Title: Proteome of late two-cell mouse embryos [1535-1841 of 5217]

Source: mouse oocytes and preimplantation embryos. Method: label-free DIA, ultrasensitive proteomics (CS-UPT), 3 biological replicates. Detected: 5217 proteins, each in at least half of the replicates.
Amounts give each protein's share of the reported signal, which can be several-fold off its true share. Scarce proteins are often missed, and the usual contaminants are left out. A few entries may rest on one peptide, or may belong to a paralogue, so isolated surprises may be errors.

1535. Lsm5 (U6 snRNA-associated Sm-like protein LSm5) [P62322]: 80 ppm
1536. Eif2ak4 (eIF-2-alpha kinase GCN2) [Q9QZ05]: 80 ppm
1537. Abraxas2 (BRISC complex subunit Abraxas 2) [Q3TCJ1]: 80 ppm
1538. Cdc42bpb (Serine/threonine-protein kinase MRCK beta) [Q7TT50]: 80 ppm
1539. Magoh (Protein mago nashi homolog) [P61327]: 80 ppm
1540. Ap3b1 (AP-3 complex subunit beta-1) [Q9Z1T1]: 79 ppm
1541. Zfyve16 (Zinc finger FYVE domain-containing protein 16) [Q80U44]: 79 ppm
1542. Amfr (E3 ubiquitin-protein ligase AMFR) [Q9R049]: 79 ppm
1543. Rpl38 (Large ribosomal subunit protein eL38) [Q9JJI8]: 79 ppm
1544. Nudt9 (ADP-ribose pyrophosphatase, mitochondrial) [Q8BVU5]: 79 ppm
1545. Mtus1 (Microtubule-associated tumor suppressor 1 homolog) [Q5HZI1]: 79 ppm
1546. Itgav (Integrin alpha-V) [P43406]: 79 ppm
1547. Unc119b (Protein unc-119 homolog B) [Q8C4B4]: 78 ppm
1548. Pfkm (ATP-dependent 6-phosphofructokinase, muscle type) [P47857]: 78 ppm
1549. Tcl1b3 (Protein TCL1B3) [P56842]: 78 ppm
1550. Acat2 (Acetyl-CoA acetyltransferase, cytosolic) [Q8CAY6]: 78 ppm
1551. Vps29 (Vacuolar protein sorting-associated protein 29) [Q9QZ88]: 78 ppm
1552. Ndufa8 (NADH dehydrogenase [ubiquinone] 1 alpha subcomplex subunit 8) [Q9DCJ5]: 78 ppm
1553. Tex264 (Testis-expressed protein 264 homolog) [E9Q137]: 78 ppm
1554. Gorasp2 (Golgi reassembly-stacking protein 2) [Q99JX3]: 78 ppm
1555. Apmap (Adipocyte plasma membrane-associated protein) [Q9D7N9]: 78 ppm
1556. Rpa2 (Replication protein A 32 kDa subunit) [Q62193]: 78 ppm
1557. Rps27l (Small ribosomal subunit protein eS27-like) [Q6ZWY3]: 78 ppm
1558. Vps33b (Vacuolar protein sorting-associated protein 33B) [P59016]: 78 ppm
1559. Sec62 (Translocation protein SEC62) [Q8BU14]: 78 ppm
1560. Cstf2 (Cleavage stimulation factor subunit 2) [Q8BIQ5]: 78 ppm
1561. Ttc5 (Tetratricopeptide repeat protein 5) [Q99LG4]: 78 ppm
1562. Reps1 (RalBP1-associated Eps domain-containing protein 1) [O54916]: 78 ppm
1563. Dctn3 (Dynactin subunit 3) [Q9Z0Y1]: 77 ppm
1564. Kif2a (Kinesin-like protein KIF2A) [P28740]: 77 ppm
1565. Atp6ap1 (V-type proton ATPase subunit S1) [Q9R1Q9]: 77 ppm
1566. Vdac1 (Non-selective voltage-gated ion channel VDAC1) [Q60932]: 77 ppm
1567. Aven (Cell death regulator Aven) [Q9D9K3]: 77 ppm
1568. Fkbp8 (Peptidyl-prolyl cis-trans isomerase FKBP8) [O35465]: 77 ppm
1569. Ndufaf4 (NADH dehydrogenase [ubiquinone] 1 alpha subcomplex assembly factor 4) [Q9D1H6]: 77 ppm
1570. Rdh10 (Retinol dehydrogenase 10) [Q8VCH7]: 77 ppm
1571. Ndufa9 (NADH dehydrogenase [ubiquinone] 1 alpha subcomplex subunit 9, mitochondrial) [Q9DC69]: 77 ppm
1572. Akirin2 (Akirin-2) [B1AXD8]: 77 ppm
1573. Twf1 (Twinfilin-1) [Q91YR1]: 77 ppm
1574. Nae1 (NEDD8-activating enzyme E1 regulatory subunit) [Q8VBW6]: 77 ppm
1575. Alpg (Alkaline phosphatase, germ cell type) [P24823]: 77 ppm
1576. Ttc39a (Tetratricopeptide repeat protein 39A) [A2ACP1]: 77 ppm
1577. Ufl1 (E3 UFM1-protein ligase 1) [Q8CCJ3]: 77 ppm
1578. Acp6 (Lysophosphatidic acid phosphatase type 6) [Q8BP40]: 76 ppm
1579. Arl2 (ADP-ribosylation factor-like protein 2) [Q9D0J4]: 76 ppm
1580. Drg1 (Developmentally-regulated GTP-binding protein 1) [P32233]: 76 ppm
1581. Nmral1 (NmrA-like family domain-containing protein 1) [Q8K2T1]: 76 ppm
1582. Khdrbs1 (KH domain-containing, RNA-binding, signal transduction-associated protein 1) [Q60749]: 76 ppm
1583. Lztfl1 (Leucine zipper transcription factor-like protein 1) [Q9JHQ5]: 76 ppm
1584. Alad (Delta-aminolevulinic acid dehydratase) [P10518]: 76 ppm
1585. Pter (N-acetyltaurine hydrolase) [Q60866]: 76 ppm
1586. Abhd10 (Palmitoyl-protein thioesterase ABHD10, mitochondrial) [Q6PE15]: 76 ppm
1587. Rpn2 (Dolichyl-diphosphooligosaccharide--protein glycosyltransferase subunit 2) [Q9DBG6]: 76 ppm
1588. Tex2 (Testis-expressed protein 2) [Q6ZPJ0]: 75 ppm
1589. Safb (Scaffold attachment factor B1) [D3YXK2]: 75 ppm
1590. Nup107 (Nuclear pore complex protein Nup107) [Q8BH74]: 75 ppm
1591. Fam114a2 (Protein FAM114A2) [Q8VE88]: 75 ppm
1592. Lhfpl2 (LHFPL tetraspan subfamily member 2 protein) [Q8BGA2]: 75 ppm
1593. Rabac1 (Prenylated Rab acceptor protein 1) [Q9Z0S9]: 75 ppm
1594. Acot9 (Acyl-coenzyme A thioesterase 9, mitochondrial) [Q9R0X4]: 75 ppm
1595. Lrpprc (Leucine-rich PPR motif-containing protein, mitochondrial) [Q6PB66]: 75 ppm
1596. Snrpd3 (Small nuclear ribonucleoprotein Sm D3) [P62320]: 75 ppm
1597. Jup (Junction plakoglobin) [Q02257]: 75 ppm
1598. Ndufc2 (NADH dehydrogenase [ubiquinone] 1 subunit C2) [Q9CQ54]: 75 ppm
1599. Wbp2 (WW domain-binding protein 2) [P97765]: 75 ppm
1600. Slc25a35 (Solute carrier family 25 member 35) [Q5SWT3]: 74 ppm
1601. Chchd2 (Coiled-coil-helix-coiled-coil-helix domain-containing protein 2) [Q9D1L0]: 74 ppm
1602. Cutc (Copper homeostasis protein cutC homolog) [Q9D8X1]: 74 ppm
1603. Ift22 (Intraflagellar transport protein 22 homolog) [Q9DAI2]: 74 ppm
1604. Lyz1 (Lysozyme C-1) [P17897]: 74 ppm
1605. Mars1 (Methionine--tRNA ligase, cytoplasmic) [Q68FL6]: 74 ppm
1606. Camsap1 (Calmodulin-regulated spectrin-associated protein 1) [A2AHC3]: 74 ppm
1607. Cdc5l (Cell division cycle 5-like protein) [Q6A068]: 74 ppm
1608. Pex11b (Peroxisomal membrane protein 11B) [Q9Z210]: 74 ppm
1609. Trappc13 (Trafficking protein particle complex subunit 13) [Q3TIR1]: 74 ppm
1610. Mmgt1 (ER membrane protein complex subunit 5) [Q8K273]: 74 ppm
1611. Ppm1h (Protein phosphatase 1H) [Q3UYC0]: 74 ppm
1612. Tmem126a (Transmembrane protein 126A) [Q9D8Y1]: 74 ppm
1613. Tecr (Very-long-chain enoyl-CoA reductase) [Q9CY27]: 74 ppm
1614. Rab12 (Ras-related protein Rab-12) [P35283]: 74 ppm
1615. Hpdl (4-hydroxyphenylpyruvate dioxygenase-like protein) [Q8K248]: 74 ppm
1616. Rnf17 (RING finger protein 17) [Q99MV7]: 74 ppm
1617. Flii (Protein flightless-1 homolog) [Q9JJ28]: 74 ppm
1618. Q3UE31 (Uncharacterized protein KIAA0930 homolog): 74 ppm
1619. Arhgef16 (Rho guanine nucleotide exchange factor 16) [Q3U5C8]: 74 ppm
1620. Cbx1 (Chromobox protein homolog 1) [P83917]: 73 ppm
1621. Ide (Insulin-degrading enzyme) [Q9JHR7]: 73 ppm
1622. Stmn1 (Stathmin) [P54227]: 73 ppm
1623. Tm9sf4 (Transmembrane 9 superfamily member 4) [Q8BH24]: 73 ppm
1624. Bmp15 (Bone morphogenetic protein 15) [Q9Z0L4]: 73 ppm
1625. Fam98a (Protein FAM98A) [Q3TJZ6]: 73 ppm
1626. Rab27a (Ras-related protein Rab-27A) [Q9ERI2]: 73 ppm
1627. Ufd1 (Ubiquitin recognition factor in ER-associated degradation protein 1) [P70362]: 73 ppm
1628. Pi4k2a (Phosphatidylinositol 4-kinase type 2-alpha) [Q2TBE6]: 73 ppm
1629. Q91V76 (Ester hydrolase C11orf54 homolog): 73 ppm
1630. Ppih (Peptidyl-prolyl cis-trans isomerase H) [Q9D868]: 73 ppm
1631. Pttg1 (Securin) [Q9CQJ7]: 73 ppm
1632. Rpl30 (Large ribosomal subunit protein eL30) [P62889]: 73 ppm
1633. Mtfr2 (Mitochondrial fission regulator 2) [Q8VED8]: 73 ppm
1634. Cog1 (Conserved oligomeric Golgi complex subunit 1) [Q9Z160]: 73 ppm
1635. Fdxr (NADPH:adrenodoxin oxidoreductase, mitochondrial) [Q61578]: 73 ppm
1636. Pak1 (Serine/threonine-protein kinase PAK 1) [O88643]: 73 ppm
1637. Dlgap5 (Disks large-associated protein 5) [Q8K4R9]: 73 ppm
1638. Ehd3 (EH domain-containing protein 3) [Q9QXY6]: 73 ppm
1639. Ubr3 (E3 ubiquitin-protein ligase UBR3) [Q5U430]: 73 ppm
1640. Tnfaip8 (Tumor necrosis factor alpha-induced protein 8) [Q921Z5]: 73 ppm
1641. Tcl1b5 (Protein TCL1B5) [P56845]: 73 ppm
1642. Tsg101 (Tumor susceptibility gene 101 protein) [Q61187]: 73 ppm
1643. Kpna1 (Importin subunit alpha-5) [Q60960]: 73 ppm
1644. Faah (Fatty-acid amide hydrolase 1) [O08914]: 72 ppm
1645. Ppp2r5c (Serine/threonine-protein phosphatase 2A 56 kDa regulatory subunit gamma isoform) [Q60996]: 72 ppm
1646. Hras (GTPase HRas) [Q61411]: 72 ppm
1647. Gss (Glutathione synthetase) [P51855]: 72 ppm
1648. Cd151 (CD151 antigen) [O35566]: 72 ppm
1649. Manf (Mesencephalic astrocyte-derived neurotrophic factor) [Q9CXI5]: 72 ppm
1650. Sdcbp (Syntenin-1) [O08992]: 72 ppm
1651. Usp46 (Ubiquitin carboxyl-terminal hydrolase 46) [P62069]: 72 ppm
1652. Kcmf1 (E3 ubiquitin-protein ligase KCMF1) [Q80UY2]: 72 ppm
1653. Scamp4 (Secretory carrier-associated membrane protein 4) [Q9JKV5]: 72 ppm
1654. Akap1 (A-kinase anchor protein 1, mitochondrial) [O08715]: 72 ppm
1655. Stxbp2 (Syntaxin-binding protein 2) [Q64324]: 72 ppm
1656. Dctpp1 (dCTP pyrophosphatase 1) [Q9QY93]: 72 ppm
1657. Me1 (NADP-dependent malic enzyme) [P06801]: 72 ppm
1658. Tmem30a (Cell cycle control protein 50A) [Q8VEK0]: 72 ppm
1659. Psmd7 (26S proteasome non-ATPase regulatory subunit 7) [P26516]: 72 ppm
1660. Ado (2-aminoethanethiol dioxygenase) [Q6PDY2]: 71 ppm
1661. Fhad1 (Forkhead-associated domain-containing protein 1) [A6PWD2]: 71 ppm
1662. Slit2 (Slit homolog 2 protein) [Q9R1B9]: 71 ppm
1663. Cd2bp2 (CD2 antigen cytoplasmic tail-binding protein 2) [Q9CWK3]: 71 ppm
1664. Cast (Calpastatin) [P51125]: 71 ppm
1665. Cttnbp2nl (CTTNBP2 N-terminal-like protein) [Q99LJ0]: 71 ppm
1666. Atp5pf (ATP synthase peripheral stalk subunit F6, mitochondrial) [P97450]: 71 ppm
1667. Rpl9 (Large ribosomal subunit protein uL6) [P51410]: 71 ppm
1668. Odf2 (Outer dense fiber protein 2) [A3KGV1]: 71 ppm
1669. Tcf20 (Transcription factor 20) [Q9EPQ8]: 71 ppm
1670. Nr2c1 (Nuclear receptor subfamily 2 group C member 1) [Q505F1]: 71 ppm
1671. Dohh (Deoxyhypusine hydroxylase) [Q99LN9]: 71 ppm
1672. Mgst3 (Glutathione S-transferase 3, mitochondrial) [Q9CPU4]: 71 ppm
1673. Romo1 (Reactive oxygen species modulator 1) [P60603]: 71 ppm
1674. Akr1b8 (Aldose reductase-related protein 2) [P45377]: 71 ppm
1675. Yars1 (Tyrosine--tRNA ligase, cytoplasmic) [Q91WQ3]: 71 ppm
1676. Kif2c (Kinesin-like protein KIF2C) [Q922S8]: 71 ppm
1677. Chm (Rab proteins geranylgeranyltransferase component A 1) [Q9QXG2]: 71 ppm
1678. Knstrn (Small kinetochore-associated protein) [Q9D9Z1]: 71 ppm
1679. Ermp1 (Endoplasmic reticulum metallopeptidase 1) [Q3UVK0]: 71 ppm
1680. Usp28 (Ubiquitin carboxyl-terminal hydrolase 28) [Q5I043]: 71 ppm
1681. Thumpd1 (THUMP domain-containing protein 1) [Q99J36]: 70 ppm
1682. Sf3b3 (Splicing factor 3B subunit 3) [Q921M3]: 70 ppm
1683. Nufip2 (FMR1-interacting protein NUFIP2) [Q5F2E7]: 70 ppm
1684. Sephs2 (Selenide, water dikinase 2) [P97364]: 70 ppm
1685. Rbm14 (RNA-binding protein 14) [Q8C2Q3]: 70 ppm
1686. Psmc3 (26S proteasome regulatory subunit 6A) [O88685]: 70 ppm
1687. Myef2 (Myelin expression factor 2) [Q8C854]: 70 ppm
1688. Cmtr2 (Cap-specific mRNA (nucleoside-2'-O-)-methyltransferase 2) [Q8BWQ4]: 70 ppm
1689. Ppp1cb (Serine/threonine-protein phosphatase PP1-beta catalytic subunit) [P62141]: 70 ppm
1690. Cnot11 (CCR4-NOT transcription complex subunit 11) [Q9CWN7]: 70 ppm
1691. Txn (Thioredoxin) [P10639]: 70 ppm
1692. Agps (Alkyldihydroxyacetonephosphate synthase, peroxisomal) [Q8C0I1]: 70 ppm
1693. Mlf2 (Myeloid leukemia factor 2) [Q99KX1]: 70 ppm
1694. Bspry (B box and SPRY domain-containing protein) [Q80YW5]: 70 ppm
1695. Stk38l (Serine/threonine-protein kinase 38-like) [Q7TSE6]: 70 ppm
1696. Uchl5 (Ubiquitin carboxyl-terminal hydrolase isozyme L5) [Q9WUP7]: 69 ppm
1697. Rictor (Rapamycin-insensitive companion of mTOR) [Q6QI06]: 69 ppm
1698. Bcar3 (Breast cancer anti-estrogen resistance protein 3 homolog) [Q9QZK2]: 69 ppm
1699. Inpp5k (Inositol polyphosphate 5-phosphatase K) [Q8C5L6]: 69 ppm
1700. Erlec1 (Endoplasmic reticulum lectin 1) [Q8VEH8]: 69 ppm
1701. Prkaca (cAMP-dependent protein kinase catalytic subunit alpha) [P05132]: 69 ppm
1702. Dcps (m7GpppX diphosphatase) [Q9DAR7]: 69 ppm
1703. Naa16 (N-alpha-acetyltransferase 16, NatA auxiliary subunit) [Q9DBB4]: 69 ppm
1704. Rpl36 (Large ribosomal subunit protein eL36) [P47964]: 69 ppm
1705. Igsf8 (Immunoglobulin superfamily member 8) [Q8R366]: 69 ppm
1706. Dynll1 (Dynein light chain 1, cytoplasmic) [P63168]: 69 ppm
1707. Klc2 (Kinesin light chain 2) [O88448]: 69 ppm
1708. Nampt (Nicotinamide phosphoribosyltransferase) [Q99KQ4]: 69 ppm
1709. Smim8 (Small integral membrane protein 8) [Q9CQQ0]: 69 ppm
1710. Rcc1 (Regulator of chromosome condensation) [Q8VE37]: 69 ppm
1711. Naa15 (N-alpha-acetyltransferase 15, NatA auxiliary subunit) [Q80UM3]: 69 ppm
1712. Eif3h (Eukaryotic translation initiation factor 3 subunit H) [Q91WK2]: 69 ppm
1713. Cbr4 (3-oxoacyl-[acyl-carrier-protein] reductase) [Q91VT4]: 68 ppm
1714. Anln (Anillin) [Q8K298]: 68 ppm
1715. Mgat4a (Alpha-1,3-mannosyl-glycoprotein 4-beta-N-acetylglucosaminyltransferase A) [Q812G0]: 68 ppm
1716. Ube2l3 (Ubiquitin-conjugating enzyme E2 L3) [P68037]: 68 ppm
1717. Iars2 (Isoleucine--tRNA ligase, mitochondrial) [Q8BIJ6]: 68 ppm
1718. Nek3 (Serine/threonine-protein kinase Nek3) [Q9R0A5]: 68 ppm
1719. Rps6ka3 (Ribosomal protein S6 kinase alpha-3) [P18654]: 68 ppm
1720. Cog5 (Conserved oligomeric Golgi complex subunit 5) [Q8C0L8]: 68 ppm
1721. Rps15a (Small ribosomal subunit protein uS8) [P62245]: 68 ppm
1722. Timm50 (Mitochondrial import inner membrane translocase subunit TIM50) [Q9D880]: 68 ppm
1723. Flna (Filamin-A) [Q8BTM8]: 68 ppm
1724. Pan2 (PAN2-PAN3 deadenylation complex catalytic subunit Pan2) [Q8BGF7]: 68 ppm
1725. Cirbp (Cold-inducible RNA-binding protein) [P60824]: 68 ppm
1726. Kit (Mast/stem cell growth factor receptor Kit) [P05532]: 68 ppm
1727. Set (Protein SET) [Q9EQU5]: 68 ppm
1728. Pex26 (Peroxisome assembly protein 26) [Q8BGI5]: 68 ppm
1729. Rps28 (Small ribosomal subunit protein eS28) [P62858]: 68 ppm
1730. Cnot2 (CCR4-NOT transcription complex subunit 2) [Q8C5L3]: 68 ppm
1731. Hid1 (Protein HID1) [Q8R1F6]: 68 ppm
1732. Scyl2 (SCY1-like protein 2) [Q8CFE4]: 68 ppm
1733. Ube3a (Ubiquitin-protein ligase E3A) [O08759]: 68 ppm
1734. Ndufa10 (NADH dehydrogenase [ubiquinone] 1 alpha subcomplex subunit 10, mitochondrial) [Q99LC3]: 68 ppm
1735. Parp4 (Protein mono-ADP-ribosyltransferase PARP4) [E9PYK3]: 68 ppm
1736. Calcoco1 (Calcium-binding and coiled-coil domain-containing protein 1) [Q8CGU1]: 68 ppm
1737. Eif3b (Eukaryotic translation initiation factor 3 subunit B) [Q8JZQ9]: 67 ppm
1738. Whamm (WASP homolog-associated protein with actin, membranes and microtubules) [Q571B6]: 67 ppm
1739. Dnajc9 (DnaJ homolog subfamily C member 9) [Q91WN1]: 67 ppm
1740. Lsm14a (Protein LSM14 homolog A) [Q8K2F8]: 67 ppm
1741. Blvra (Biliverdin reductase A) [Q9CY64]: 67 ppm
1742. Ndufb10 (NADH dehydrogenase [ubiquinone] 1 beta subcomplex subunit 10) [Q9DCS9]: 67 ppm
1743. Pin4 (Peptidyl-prolyl cis-trans isomerase NIMA-interacting 4) [Q9CWW6]: 67 ppm
1744. Fcho2 (F-BAR domain only protein 2) [Q3UQN2]: 67 ppm
1745. Use1 (Vesicle transport protein USE1) [Q9CQ56]: 67 ppm
1746. Cox7a2l (Cytochrome c oxidase subunit 7A2-like, mitochondrial) [Q61387]: 67 ppm
1747. Septin11 (Septin-11) [Q8C1B7]: 67 ppm
1748. Bzw1 (eIF5-mimic protein 2) [Q9CQC6]: 67 ppm
1749. Gale (UDP-glucose 4-epimerase) [Q8R059]: 67 ppm
1750. Ptpn21 (Tyrosine-protein phosphatase non-receptor type 21) [Q62136]: 67 ppm
1751. Mcmbp (Mini-chromosome maintenance complex-binding protein) [Q8R3C0]: 67 ppm
1752. Ndufs3 (NADH dehydrogenase [ubiquinone] iron-sulfur protein 3, mitochondrial) [Q9DCT2]: 67 ppm
1753. Hspb1 (Heat shock protein beta-1) [P14602]: 67 ppm
1754. Klf17 (Krueppel-like factor 17) [Q8CFA7]: 67 ppm
1755. Snrnp200 (U5 small nuclear ribonucleoprotein 200 kDa helicase) [Q6P4T2]: 67 ppm
1756. Itgb1 (Integrin beta-1) [P09055]: 67 ppm
1757. Cdipt (CDP-diacylglycerol--inositol 3-phosphatidyltransferase) [Q8VDP6]: 67 ppm
1758. Ppm1f (Protein phosphatase 1F) [Q8CGA0]: 66 ppm
1759. Ipo9 (Importin-9) [Q91YE6]: 66 ppm
1760. Ankrd44 (Serine/threonine-protein phosphatase 6 regulatory ankyrin repeat subunit B) [B2RXR6]: 66 ppm
1761. Oaz3 (Ornithine decarboxylase antizyme 3) [Q9R109]: 66 ppm
1762. Dkc1 (H/ACA ribonucleoprotein complex subunit DKC1) [Q9ESX5]: 66 ppm
1763. Denr (Density-regulated protein) [Q9CQJ6]: 66 ppm
1764. Gak (Cyclin-G-associated kinase) [Q99KY4]: 66 ppm
1765. Abcf2 (ATP-binding cassette sub-family F member 2) [Q99LE6]: 66 ppm
1766. Fbp2 (Fructose-1,6-bisphosphatase isozyme 2) [P70695]: 66 ppm
1767. Hddc2 (5'-deoxynucleotidase HDDC2) [Q3SXD3]: 66 ppm
1768. Tdp1 (Tyrosyl-DNA phosphodiesterase 1) [Q8BJ37]: 66 ppm
1769. Tyms (Thymidylate synthase) [P07607]: 66 ppm
1770. Accsl (Probable inactive 1-aminocyclopropane-1-carboxylate synthase-like protein 2) [Q3UX83]: 66 ppm
1771. Stom (Stomatin) [P54116]: 66 ppm
1772. Fnbp1l (Formin-binding protein 1-like) [Q8K012]: 66 ppm
1773. Vars1 (Valine--tRNA ligase) [Q9Z1Q9]: 66 ppm
1774. Cad (Multifunctional protein CAD) [B2RQC6]: 66 ppm
1775. Sec61a1 (Protein transport protein Sec61 subunit alpha isoform 1) [P61620]: 66 ppm
1776. Tdrd3 (Tudor domain-containing protein 3) [Q91W18]: 65 ppm
1777. Oog3 (Oogenesin-3) [Q3UWY1]: 65 ppm
1778. Sil1 (Nucleotide exchange factor SIL1) [Q9EPK6]: 65 ppm
1779. Znf771 (Zinc finger protein 771) [Q8BJ90]: 65 ppm
1780. Polr1c (DNA-directed RNA polymerases I and III subunit RPAC1) [P52432]: 65 ppm
1781. Ptpn6 (Tyrosine-protein phosphatase non-receptor type 6) [P29351]: 65 ppm
1782. Gnas (Guanine nucleotide-binding protein G(s) subunit alpha isoforms short) [P63094]: 65 ppm
1783. Calcoco2 (Calcium-binding and coiled-coil domain-containing protein 2) [A2A6M5]: 65 ppm
1784. Rab22a (Ras-related protein Rab-22A) [P35285]: 65 ppm
1785. Gnb2 (Guanine nucleotide-binding protein G(I)/G(S)/G(T) subunit beta-2) [P62880]: 65 ppm
1786. Slc30a9 (Proton-coupled zinc antiporter SLC30A9, mitochondrial) [Q5IRJ6]: 65 ppm
1787. Yipf6 (Protein YIPF6) [Q8BR70]: 65 ppm
1788. Gpd1l (Glycerol-3-phosphate dehydrogenase 1-like protein) [Q3ULJ0]: 65 ppm
1789. Map4k5 (Mitogen-activated protein kinase kinase kinase kinase 5) [Q8BPM2]: 65 ppm
1790. Lnx2 (Ligand of Numb protein X 2) [Q91XL2]: 65 ppm, seen in 2 of 3
1791. Ppp2cb (Serine/threonine-protein phosphatase 2A catalytic subunit beta isoform) [P62715]: 65 ppm
1792. Gcnt4 (Beta-1,3-galactosyl-O-glycosyl-glycoprotein beta-1,6-N-acetylglucosaminyltransferase 4) [E9Q649]: 65 ppm
1793. Traf4 (TNF receptor-associated factor 4) [Q61382]: 65 ppm
1794. Galnt12 (Polypeptide N-acetylgalactosaminyltransferase 12) [Q8BGT9]: 65 ppm
1795. Mia2 (Melanoma inhibitory activity protein 2) [Q91ZV0]: 65 ppm
1796. Acbd5 (Acyl-CoA-binding domain-containing protein 5) [Q5XG73]: 65 ppm
1797. Chmp1a (Charged multivesicular body protein 1a) [Q921W0]: 65 ppm
1798. Gcn1 (Stalled ribosome sensor GCN1) [E9PVA8]: 64 ppm
1799. Bnip1 (Vesicle transport protein SEC20) [Q6QD59]: 64 ppm
1800. Yars2 (Tyrosine--tRNA ligase, mitochondrial) [Q8BYL4]: 64 ppm
1801. Blmh (Bleomycin hydrolase) [Q8R016]: 64 ppm
1802. Znrd2 (Protein ZNRD2) [P56873]: 64 ppm
1803. C2cd5 (C2 domain-containing protein 5) [Q7TPS5]: 64 ppm
1804. Spag9 (C-Jun-amino-terminal kinase-interacting protein 4) [Q58A65]: 64 ppm
1805. Ncald (Neurocalcin-delta) [Q91X97]: 64 ppm
1806. Ckm (Creatine kinase M-type) [P07310]: 64 ppm
1807. Slc25a20 (Mitochondrial carnitine/acylcarnitine carrier protein) [Q9Z2Z6]: 64 ppm
1808. Pbdc1 (Protein PBDC1) [Q9D0B6]: 64 ppm
1809. Vamp8 (Vesicle-associated membrane protein 8) [O70404]: 64 ppm
1810. Rps15 (Small ribosomal subunit protein uS19) [P62843]: 64 ppm
1811. Sf3a1 (Splicing factor 3A subunit 1) [Q8K4Z5]: 64 ppm
1812. Adgrg1 (Adhesion G-protein coupled receptor G1) [Q8K209]: 64 ppm
1813. Mff (Mitochondrial fission factor) [Q6PCP5]: 64 ppm
1814. Fpgs (Folylpolyglutamate synthase, mitochondrial) [P48760]: 63 ppm
1815. RtcA (RNA 3'-terminal phosphate cyclase) [Q9D7H3]: 63 ppm
1816. Hsd17b12 (Very-long-chain 3-oxoacyl-CoA reductase) [O70503]: 63 ppm
1817. Men1 (Menin) [O88559]: 63 ppm
1818. Stg (Uncharacterized protein C6orf15 homolog) [Q8BM15]: 63 ppm
1819. Clpp (ATP-dependent Clp protease proteolytic subunit, mitochondrial) [O88696]: 63 ppm
1820. Afap1l2 (Actin filament-associated protein 1-like 2) [Q5DTU0]: 63 ppm
1821. Phpt1 (14 kDa phosphohistidine phosphatase) [Q9DAK9]: 63 ppm
1822. Tax1bp1 (Tax1-binding protein 1 homolog) [Q3UKC1]: 63 ppm
1823. Zfand5 (AN1-type zinc finger protein 5) [O88878]: 63 ppm
1824. Ifit1 (Antiviral innate immune response effector IFIT1) [Q64282]: 63 ppm
1825. Cpa1 (Carboxypeptidase A1) [Q7TPZ8]: 63 ppm
1826. Gcat (2-amino-3-ketobutyrate coenzyme A ligase, mitochondrial) [O88986]: 63 ppm
1827. Ppp6r1 (Serine/threonine-protein phosphatase 6 regulatory subunit 1) [Q7TSI3]: 63 ppm
1828. Fbl (rRNA 2'-O-methyltransferase fibrillarin) [P35550]: 63 ppm
1829. Upf2 (Regulator of nonsense transcripts 2) [A2AT37]: 63 ppm
1830. Arl6ip1 (ADP-ribosylation factor-like protein 6-interacting protein 1) [Q9JKW0]: 63 ppm
1831. Llgl2 (LLGL scribble cell polarity complex component 2) [Q3TJ91]: 63 ppm
1832. Erlin2 (Erlin-2) [Q8BFZ9]: 62 ppm
1833. Thg1l (Probable tRNA(His) guanylyltransferase) [Q9CY52]: 62 ppm
1834. Epb41l5 (Band 4.1-like protein 5) [Q8BGS1]: 62 ppm
1835. Snrpa (U1 small nuclear ribonucleoprotein A) [Q62189]: 62 ppm
1836. Mindy3 (Ubiquitin carboxyl-terminal hydrolase MINDY-3) [Q9CV28]: 62 ppm
1837. Septin2 (Septin-2) [P42208]: 62 ppm
1838. Msrb3 (Methionine-R-sulfoxide reductase B3, mitochondrial) [Q8BU85]: 62 ppm
1839. Dnajc11 (DnaJ homolog subfamily C member 11) [Q5U458]: 62 ppm
1840. Flad1 (FAD synthase) [Q8R123]: 62 ppm
1841. Nherf1 (Na(+)/H(+) exchange regulatory cofactor NHE-RF1) [P70441]: 62 ppm